# Saccharomyces cerevisiae PCL7 PHO85 cyclin-7

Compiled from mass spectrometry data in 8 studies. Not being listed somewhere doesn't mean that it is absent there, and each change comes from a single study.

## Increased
Saccharomyces cerevisiae chemostat cultures at dilution rate 0.2 per hour; nitrogen limitation (C/N 30) vs carbon limitation: 2.1-fold (n=2)
Saccharomyces cerevisiae chemostat cultures at dilution rate 0.2 per hour; nitrogen limitation (C/N 50) vs carbon limitation: 2-fold (n=2)
Saccharomyces cerevisiae chemostat cultures at dilution rate 0.2 per hour; nitrogen limitation (C/N 115) vs carbon limitation: 1.8-fold (n=2)
clarified lysate of Saccharomyces cerevisiae BY4742 cells from log-phase culture; desiccated and rehydrated soluble fraction vs total lysate: 1.5-fold (n=3)
haploid Saccharomyces cerevisiae cells grown in SCD medium; prior heat shock vs no heat shock, 1 h glucose starvation: 1.7-fold (n=4)
haploid Saccharomyces cerevisiae cells grown in SCD medium; prior heat shock vs no heat shock, 1 h glucose starvation with antimycin A: 1.5-fold (n=4)
haploid Saccharomyces cerevisiae cells grown in SCD medium; prior heat shock vs no heat shock, 20 h glucose starvation with antimycin A: 1.7-fold (n=4)

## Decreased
Saccharomyces cerevisiae W303-derived yeast cells; atg13 deletion vs wild type, both under nitrogen starvation: 1.8-fold (n=3)
Saccharomyces cerevisiae W303-derived yeast cells; atg13 pho81 double deletion vs wild type, both under nitrogen starvation: 2.2-fold (n=3)

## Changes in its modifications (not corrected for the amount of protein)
S31 phosphorylation (P40186): Saccharomyces cerevisiae cells grown in SD medium; 8 days of starvation vs exponential growth, both untreated: 3.3-fold higher (n=3)
S31 phosphorylation (P40186): Saccharomyces cerevisiae cells grown in SD medium; heat shock vs exponential growth, both untreated: 4.2-fold higher (n=3)
S4 and/or S5 phosphorylation (P40186): Saccharomyces cerevisiae BY4741 cells; starvation vs exponential growth: 4.8-fold lower (n=2)
S44 phosphorylation (P40186): Saccharomyces cerevisiae cells grown in synthetic dextrose complete medium; rapamycin for 1 h vs untreated, in npr1 deletion cells: 2.4-fold higher (n=3)
S44 phosphorylation (P40186): Saccharomyces cerevisiae wild-type cells grown in synthetic dextrose complete medium; nitrogen starvation vs exponential growth, wild type: 2-fold higher (n=6)
S58 phosphorylation (P40186): Saccharomyces cerevisiae cells grown in synthetic dextrose complete medium; rim15 deletion vs wild type, both treated with rapamycin for 1 h: 3-fold lower (n=3)
S58 phosphorylation (P40186): Saccharomyces cerevisiae cells grown in synthetic dextrose complete medium; rapamycin for 1 h vs untreated, in npr1 deletion cells: 3.5-fold higher (n=3)
S58 phosphorylation (P40186): Saccharomyces cerevisiae wild-type cells grown in synthetic dextrose complete medium; nitrogen starvation vs exponential growth, wild type: 3.7-fold higher (n=6)
S61 phosphorylation (P40186): Saccharomyces cerevisiae wild-type cells grown in synthetic dextrose complete medium; nitrogen starvation vs exponential growth, wild type: 4.7-fold higher (n=6)
S64 phosphorylation (P40186): Saccharomyces cerevisiae wild-type cells grown in synthetic dextrose complete medium; nitrogen starvation vs exponential growth, wild type: 1.6-fold lower (n=6)
S69 phosphorylation (P40186): Saccharomyces cerevisiae cells grown in synthetic dextrose complete medium; rapamycin for 1 h vs untreated, in npr1 deletion cells: 2-fold higher (n=3)
S69 phosphorylation (P40186): Saccharomyces cerevisiae wild-type cells grown in synthetic dextrose complete medium; nitrogen starvation vs exponential growth, wild type: 2.1-fold higher (n=6)
T11 phosphorylation (P40186): Saccharomyces cerevisiae wild-type cells grown in synthetic dextrose complete medium; nitrogen starvation vs exponential growth, wild type: 3.8-fold higher (n=6)
T12 phosphorylation (P40186): Saccharomyces cerevisiae cells grown in SD medium; 8 days of starvation vs exponential growth, both untreated: 12-fold lower (n=3)
T52 phosphorylation (P40186): Saccharomyces cerevisiae wild-type cells grown in synthetic dextrose complete medium; nitrogen starvation vs exponential growth, wild type: 2.5-fold higher (n=6)